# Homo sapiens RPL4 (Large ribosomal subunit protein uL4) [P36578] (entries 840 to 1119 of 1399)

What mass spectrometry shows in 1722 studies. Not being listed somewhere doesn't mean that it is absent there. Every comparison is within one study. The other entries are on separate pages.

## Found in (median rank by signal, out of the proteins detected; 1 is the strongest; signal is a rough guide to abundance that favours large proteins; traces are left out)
intervertebral disc; #480 of 1400 (1 study)
cortex-derived Silk-Ovarioids; #310 of 580 (1 study)
PANC-1 and stellate cell co-culture; #610 of 2200 (1 study)
mammary xenograft tumor (Homo sapiens with Mus musculus); #1200 of 8100 (1 study)
saliva (microbial community with Homo sapiens); #440 of 1100 (1 study)
K029A cells; #1100 of 6600 (1 study)
2-cell embryo; #1000 of 6100 (1 study)
skeletal muscle; #620 of 2200 (15 studies, middle half 460 to 850)
tumor interstitial fluid; #640 of 2200 (1 study)
urine; #620 of 2100 (2 studies, 180 to 1100)
hippocampus; #880 of 4100 (4 studies, 570 to 1300)
upper respiratory tract swabs (Homo sapiens with Severe acute respiratory syndrome coronavirus 2); #480 of 1200 (1 study)
sperm; #710 of 2600 (9 studies, middle half 520 to 800)
Hs68 cells; #480 of 1200 (1 study)
appendix; #640 of 2000 (1 study)
RERF-LC-KJ cells; #810 of 3300 (1 study)
dorsolateral prefrontal cortex; #760 of 2800 (1 study)
left ventricle myocardium; #780 of 2800 (1 study)
skeletal muscle organoids; #450 of 920 (1 study)
breast milk; #320 of 460 (1 study)
muscle-tendon tissue; #820 of 3000 (1 study)
epidermis of skin equivalent; #900 of 3700 (1 study)
striatum; #440 of 840 (1 study)
dental plaque (microbial community with Homo sapiens); #760 of 2500 (1 study)
mitral valve; #840 of 3000 (1 study)
outer annulus fibrosus; #610 of 1500 (1 study)
dental pulp; #460 of 870 (1 study)
tear fluid; #810 of 2700 (6 studies, 720 to 1100)
parietal cortex; #960 of 3700 (1 study)
temporal artery; #1000 of 4200 (1 study)
dermis; #810 of 2500 (2 studies, 470 to 1200)
frontal cortex; #1000 of 3700 (5 studies, 720 to 1700)
occipital cortex; #1000 of 3800 (1 study)
placenta; #670 of 1600 (3 studies, 310 to 1000)
cartilage; #430 of 620 (1 study)
seminal vesicle; #730 of 1800 (1 study)
ocular surface; #700 of 1600 (1 study)
lateral ganglionic eminence; #490 of 770 (1 study)
dermal interstitial fluid; #630 of 1300 (1 study)
NP/inner annulus fibrosus; #560 of 990 (1 study)
sputum; #830 of 2200 (2 studies, 96 to 1600)
sural nerve; #540 of 920 (1 study)
nucleus pulposus; #520 of 830 (1 study)
entorhinal cortex; #1200 of 4800 (1 study)
bronchoalveolar lavage fluid; #1000 of 3300 (2 studies, 770 to 1300)
colon submucosa/wall; #1000 of 3000 (1 study)
skeletal muscle fibers; #850 of 2200 (5 studies, 540 to 1300)
substantia nigra; #1100 of 3200 (4 studies, 450 to 1400)
tear fluid and conjunctival cells; #630 of 1100 (1 study)
blood; #1100 of 3400 (1 study)
ileal surface epithelium; #620 of 1100 (1 study)
cerebellar white matter; #580 of 890 (1 study)
neutrophils; #1100 of 3100 (4 studies, 680 to 1500)
semen; #830 of 1800 (1 study)
cultured adipocytes; #1500 of 6000 (1 study)
olfactory bulb; #1100 of 3000 (2 studies, 340 to 1800)
occipital artery; #1300 of 4200 (1 study)
lymph node perfusate; #780 of 1500 (1 study)
follicular fluid; #640 of 980 (1 study)
gastric tumor tissue immune cells; #830 of 1600 (1 study)
motor cortex; #1200 of 3000 (1 study)
NCM460 cells; #800 of 1300 (1 study)
mural thrombus; #940 of 1700 (1 study)
hepatocyte-like cells; #1300 of 3300 (1 study)
medulla oblongata; #1200 of 2900 (1 study)
gastric tumor tissue; #940 of 1500 (1 study)
ABC-1 cells; #1500 of 3300 (1 study)
temporal lobe; #1600 of 3800 (1 study)
surgical drain fluid; #1100 of 1700 (1 study)
type 1 skeletal muscle fibers; #1200 of 1900 (1 study)
mammary epithelial and breast cancer cell lines; #2600 of 4300 (1 study)

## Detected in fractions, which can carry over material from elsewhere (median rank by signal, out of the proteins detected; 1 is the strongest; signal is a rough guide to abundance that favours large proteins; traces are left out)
HEK293 cells, polysome fractions 9-10; #1 of 2900 (1 study)
HEK293 cells, polysome fractions 11-20; #1 of 2300 (1 study)
rhabdomyosarcoma cells, membranes; #12 of 4500 (1 study)
NCI-H358 tumoroids, extracellular matrix extract; #12 of 2500 (1 study)
BEL-1 cells, cell surface; #13 of 2300 (1 study)
HEK293T cells, microsomes; #24 of 6400 (1 study)
virions (Zaire ebolavirus with Homo sapiens); #21 of 3300 (1 study)
ARH-77 cells, cell surface; #20 of 2500 (1 study)
H1299 cells, nuclear inclusions; #25 of 3300 (1 study)
myoblasts, membranes; #24 of 3000 (1 study)
engineered vascular tissue, ECM-enriched extract (guanidine); #40 of 7800 (1 study)
NGP cells, plasma membrane; #34 of 5500 (1 study)
HEK293T cells, extracellular vesicles; #23 of 2300 (4 studies, 14 to 51)
HEK293F cells, sucrose cushion pellet; #22 of 2000 (1 study)
L363 cells, cell surface; #31 of 3000 (1 study)
tumoroids, culture medium; #16 of 760 (1 study)
iPSC-derived cardiac fibroblast matrix, decellularized extracellular matrix; #45 of 5700 (1 study)
RS4;11 cells, cell surface; #31 of 2600 (1 study)
KOPN-8 cells, cell surface; #28 of 2100 (1 study)
SK-BR-3 cells, membranes; #33 of 2500 (1 study)
EBV B lymphoblastoid cells, cell surface; #37 of 2700 (1 study)
fetal cortex cerebroids, soluble ECM fraction; #39 of 2800 (1 study)
MIA PaCa-2 cells, membranes; #36 of 2300 (1 study)
MOLM-14 cells, extracellular vesicles; #41 of 2800 (1 study)
BLaER1 cells, chromatin; #54 of 4800 (1 study)
PNT2 cells, membranes; #43 of 3000 (1 study)
RPMI 8226 cells, cell surface; #42 of 2900 (2 studies, 18 to 67)
BV-173 cells, cell surface; #41 of 2500 (1 study)
kidney organoids, cellular fraction; #53 of 4100 (1 study)
mammary epithelial cells, ribosomes; #25 of 880 (1 study)
MRC-5 cells, membranes; #45 of 2800 (1 study)
glioblastoma cells, mitochondria-associated membranes; #75 of 7500 (1 study)
HEK293 cells, extracellular vesicles; #24 of 770 (1 study)
C-33 A cells, cytoplasm; #42 of 2300 (1 study)
MCF-7 cells, extracellular vesicles; #41 of 2100 (3 studies, 29 to 380)
MOLM-13 cells, mitochondria; #42 of 2100 (1 study)
fibroblasts, organelles (Homo sapiens with Murine respirovirus); #76 of 6700 (1 study)
melanoma cells, 60S ribosomal subunits; #13 of 200 (1 study)
SK-N-AS cells, plasma membrane; #62 of 4400 (1 study)
foreskin fibroblasts, cytoplasm; #72 of 5900 (1 study)
fibroblasts, organelles; #79 of 6700 (1 study)
HEK293 cells, Sarkosyl-soluble fraction; #59 of 3300 (1 study)
melanoma cells, 40S ribosomal subunits; #22 of 460 (1 study)
U2OS cells, microtubule-enriched residue; #57 of 2800 (1 study)
KBM-7 cells, chromatin; #61 of 3200 (1 study)
K562 cells, lysosomes; #66 of 3700 (1 study)
trophectoderm stem cells, nanovesicles; #50 of 2100 (1 study)
HCT116 cells, membranes; #62 of 3100 (2 studies, 34 to 89)
NCCIT cells, membranes; #66 of 3400 (1 study)
HEK293T cells, virus-like particles; #11 of 93 (1 study)
SK-N-BE(2)-C cells, plasma membrane; #83 of 4900 (1 study)
endometrial tumor, extracellular vesicles; #36 of 900 (1 study)
HEK293F cells, microsomes; #71 of 3500 (1 study)
kidney organoids, extracellular matrix; #72 of 3500 (1 study)
REH cells, cell surface; #58 of 2300 (1 study)
Huh7 cells, cytoplasm; #93 of 5700 (1 study)
SW1353 cells, ribosomes; #24 of 360 (1 study)
AMO-1 cells, cell surface; #66 of 2600 (3 studies, 18 to 240)
BEAS-2B cells, cytoplasm; #80 of 3800 (1 study)
HCT116 cells, nucleus; #72 of 3100 (4 studies, 55 to 260)
engineered vascular tissue, soluble extract; #120 of 8100 (1 study)
metastatic melanoma tissue, extracellular vesicles; #100 of 6000 (1 study)
K562 cells, lysosomal insoluble fraction; #81 of 3600 (1 study)
K562 cells, extracellular vesicles; #56 of 1700 (2 studies, 19 to 94)
U2OS cells, mitochondria; #63 of 2100 (1 study)
RPE1 cells, chromatin; #94 of 4600 (1 study)
colorectal cancer cell lines, culture medium; #90 of 4100 (1 study)
SH-SY5Y cells, plasma membrane; #96 of 4600 (1 study)
HEK293F cells, cytoplasm; #110 of 5700 (1 study)
MDS-L cells, nucleus; #70 of 2400 (1 study)
fibroblasts, ribosomes; #29 of 400 (1 study)
HEK293T cells, polyG inclusions; #33 of 520 (1 study)
foreskin fibroblasts, nucleus; #99 of 4500 (1 study)
IMR-5 cells, plasma membrane; #100 of 4500 (1 study)
NLF cells, plasma membrane; #99 of 4300 (1 study)
HEK293F cells, cytosol; #81 of 2900 (1 study)
IMR-90 cells, insoluble fraction; #130 of 7300 (1 study)
IGR37 cells, insoluble secretome fraction; #31 of 420 (1 study)
RPE1 cells, DNA-protein cross-links; #72 of 2200 (1 study)
TOM-1 cells, cell surface; #74 of 2300 (1 study)
MDA-MB-231 cells, nucleus; #100 of 4600 (1 study)
liver, microsomes; #97 of 3800 (1 study)
BEAS-2B cells, nucleus; #94 of 3600 (1 study)
U-87 MG cells, extracellular vesicles; #24 of 210 (1 study)
SUP-B15 cells, cell surface; #80 of 2300 (1 study)
T128 cells, cell surface; #87 of 2800 (1 study)
PANC-1 cells, cell surface; #64 of 1400 (1 study)
A549 cells, early endosomes (Homo sapiens with Influenza A virus); #150 of 7400 (1 study)
myeloma plasma cells, cell surface; #77 of 2000 (1 study)
LoVo cells, extracellular vesicles; #76 of 2000 (1 study)
A549 cells, nucleus; #67 of 1500 (1 study)
Kelly cells, plasma membrane; #100 of 3400 (1 study)
SEM cells, cell surface; #89 of 2400 (1 study)
AC16 cells, extracellular vesicles; #83 of 2000 (1 study)
pancreatic cancer cell lines, culture medium; #120 of 4100 (1 study)
MM.1S cells, cell surface; #100 of 2900 (1 study)
COLO 205 cells, extracellular vesicles; #86 of 2100 (1 study)
A3.01 cells, extracellular vesicles; #52 of 770 (1 study)
KG-1a cells, SMA-resistant membranes; #97 of 2700 (1 study)
coronary artery endothelial cells, nucleus; #66 of 1200 (1 study)
KU812 cells, RNA-binding proteome; #73 of 1400 (1 study)
16HBE14o- cells, microvesicles; #120 of 3800 (1 study)
placental mesenchymal stromal cells, extracellular vesicles; #59 of 880 (1 study)
melanoma cells, 80S monosomes; #32 of 250 (1 study)
MT-2 cells, culture medium (Homo sapiens with human T-lymphotropic virus 1); #61 of 830 (1 study)
iPSC-derived astrocytes, extracellular vesicles (Homo sapiens with JC polyomavirus); #130 of 3600 (1 study)
iPSC-derived cortical neurons, insoluble fraction; #120 of 3200 (1 study)
HEK293 cells, nucleoplasm; #130 of 3700 (2 studies, 56 to 200)
adipocytes, mitochondria; #100 of 2000 (1 study)
lung cancer cell lines, culture medium; #150 of 4100 (1 study)
16HBE14o- cells, microvesicles (Homo sapiens with Mycobacteroides abscessus); #150 of 4500 (1 study)
HT-1197 cells, amyloid fraction; #88 of 1500 (1 study)
HEK293T cells, FUS droplets; #110 of 2400 (1 study)
cancer-associated fibroblasts, culture medium; #150 of 4100 (1 study)
SiHa cells, cytoplasm; #110 of 2200 (1 study)
Huh7 cells, polysomes (Homo sapiens with Poliovirus); #74 of 990 (1 study)
PC-3 cells, membranes; #160 of 4600 (1 study)
cerebral cortex, microvessels; #190 of 6100 (1 study)
Huh7 cells, polysomes; #76 of 990 (1 study)
KE-37 cells, centrosomes; #140 of 3000 (1 study)
Huh7 cells, polysomes (Homo sapiens with Dengue virus); #73 of 880 (1 study)
NBL-S cells, plasma membrane; #170 of 4800 (1 study)
Huh7 cells, polysomes (Homo sapiens with Zika virus); #77 of 960 (1 study)
HEK293T cells, mitoribosomes; #60 of 580 (1 study)
RT4 cells, amyloid fraction; #91 of 1300 (1 study)
vascular smooth muscle cells, extracellular vesicles; #120 of 2300 (2 studies, 88 to 160)
U2OS cells, nucleus; #120 of 2300 (2 studies, 78 to 170)
lung fibroblasts, extracellular matrix; #75 of 850 (1 study)
Expi293F cells, ribosomes; #52 of 410 (1 study)
HCT116 cells, nucleoli; #83 of 970 (1 study)
stomach, ultrafiltrate below 10 kDa; #110 of 1700 (1 study)
HEK293 cells, chromatin; #180 of 4500 (1 study)
HEK293 cells, soluble fraction; #180 of 4300 (1 study)
NB-EBC1 cells, plasma membrane; #190 of 5000 (1 study)
fibroblasts, nucleus; #220 of 6600 (1 study)
fibroblasts, nucleus (Homo sapiens with Murine respirovirus); #220 of 6600 (1 study)
primary NK cells, extracellular vesicles; #120 of 1700 (1 study)
U937 cells, culture medium; #130 of 2100 (1 study)
SU-DHL-5 cells, chromatin; #160 of 3400 (1 study)
HCT116 cells, cytoplasm; #160 of 3000 (2 studies, 52 to 260)
SUM159PT cells, lipid droplets; #71 of 620 (1 study)
fetal cortex cerebroids, insoluble extracellular matrix fraction; #140 of 2500 (1 study)
16HBE14o- cells, extracellular vesicles; #83 of 830 (1 study)
OE21 cells, culture medium; #100 of 1200 (1 study)
HEK293F cells, nucleus; #210 of 5100 (1 study)
endothelial cells, extracellular vesicles; #98 of 1100 (1 study)
THP-1 macrophages, lipid droplets; #120 of 1600 (1 study)
HL-60 cells, nucleus; #120 of 1600 (2 studies, 65 to 180)
RL95-2 cells, extracellular vesicles; #120 of 1400 (1 study)
K562 cells, mitochondria insoluble fraction; #160 of 2700 (1 study)
KM12L4a cells, culture medium; #160 of 2700 (1 study)
HAP1 cells, mitochondria; #160 of 2700 (1 study)
U-87 MG cells, histones; #55 of 320 (1 study)
HAP1 cells, nucleus; #150 of 2400 (1 study)
NCI-H358 cells in decellularized lung scaffold, extracellular matrix extract (Homo sapiens with Rattus norvegicus); #170 of 3000 (1 study)
MCF7 cells, nucleus; #99 of 980 (1 study)
IMR-90 cells, lysosomes; #120 of 1300 (1 study)
milk, extracellular vesicles; #38 of 140 (1 study)
Jurkat cells, extracellular vesicles; #180 of 3100 (2 studies, 110 to 240)
neuroblastoma tumoroids, culture medium; #120 of 1200 (1 study)
HCT116 cells, extracellular vesicles; #120 of 1200 (2 studies, 110 to 130)
T-47D cells, extracellular vesicles; #91 of 690 (1 study)
breast fibroblasts, extracellular vesicles; #120 of 1100 (1 study)
SK-OV-3 cells, extracellular vesicles; #120 of 1200 (1 study)
LAPC-4 cells, extracellular vesicles; #270 of 5600 (1 study)
MEG-01 cells, secretome; #170 of 2300 (1 study)
K562 cells, mitochondria soluble fraction; #170 of 2200 (1 study)
A549 cells, late endosomes (Homo sapiens with Influenza A virus); #300 of 7200 (1 study)
pancreatic cancer cell lines, nucleus; #190 of 2800 (1 study)
MDA-MB-231 cells, cytosol; #230 of 4200 (1 study)
HEK293T cells, SDS-insoluble fraction; #60 of 280 (1 study)
SH-SY5Y cells, cell surface; #180 of 2300 (1 study)
neuroblastoma xenograft, plasma membrane; #240 of 4300 (1 study)
HT-29 cells, extracellular vesicles; #180 of 2300 (1 study)
retinal pigment epithelium, mitochondria-enriched fraction; #240 of 4100 (1 study)
Caco-2 cells, membranes; #190 of 2600 (1 study)
liver, low-speed pellet; #220 of 3600 (1 study)
MDA-MB-231 cells, extracellular vesicles; #160 of 1900 (5 studies, 96 to 520)
breast cancer bone metastatic cells, Dact1 condensates; #120 of 1100 (1 study)
AGS cells, extracellular vesicles; #140 of 1400 (1 study)
HEK293 cells, mitochondria; #200 of 2900 (7 studies, 67 to 410)
ARPE-19 cells, early endosomes; #190 of 2600 (1 study)
Huh7 cells, nucleus; #250 of 4200 (1 study)
BJ fibroblasts, protein aggregates; #150 of 1500 (1 study)
appendix, lysosome-enriched fraction; #180 of 2100 (1 study)
trophectoderm stem cells, extracellular vesicles; #180 of 2300 (1 study)
HF-TERT fibroblasts, cell surface (Homo sapiens with human cytomegalovirus); #160 of 1700 (1 study)
virions (Human betaherpesvirus 5 with Homo sapiens); #180 of 2300 (2 studies, 150 to 220)
HEK293 cells, cytosol; #180 of 2200 (2 studies, 99 to 260)
HaCaT cells, culture medium; #140 of 1300 (1 study)
U2OS cells, SDS-insoluble fraction; #120 of 1000 (1 study)
HCT116 cells, mitochondria; #170 of 1900 (2 studies, 120 to 220)
naive pluripotent stem cells, chromatin; #300 of 5600 (1 study)
pancreatic cancer stem cells, culture medium; #150 of 1400 (1 study)
lung adenocarcinoma cell lines, membranes; #190 of 2200 (1 study)
HUVEC, extracellular matrix deposit; #170 of 1700 (1 study)
PLB-985 cells, extracellular vesicles; #160 of 1500 (1 study)
SH-SY5Y cells, mitochondria; #230 of 3000 (1 study)
Jurkat cells, SMA-resistant membranes; #160 of 1500 (1 study)
SW480 cells, extracellular vesicles; #170 of 1600 (2 studies, 75 to 270)
MDA-MB-231 cells, sheddome supernatant; #200 of 2100 (1 study)
HEK293 cells, exported nanoparticle-condensate complexes; #220 of 2500 (1 study)
U2OS cells, chromatin; #260 of 3600 (2 studies, 130 to 390)
PLB-985 cells, extracellular vesicles (Homo sapiens with Aspergillus fumigatus); #170 of 1500 (1 study)
C91/PL cells, virions (Homo sapiens with Human T-lymphotropic virus 1); #200 of 2100 (1 study)
U2OS cells, mitochondria-enriched membranes; #280 of 3900 (1 study)
brain microvascular endothelial cells, extracellular vesicles (Homo sapiens with Escherichia coli); #160 of 1200 (1 study)
ARPE-19 cells, late endosomes; #220 of 2400 (1 study)
natural killer cells, extracellular vesicles; #120 of 700 (1 study)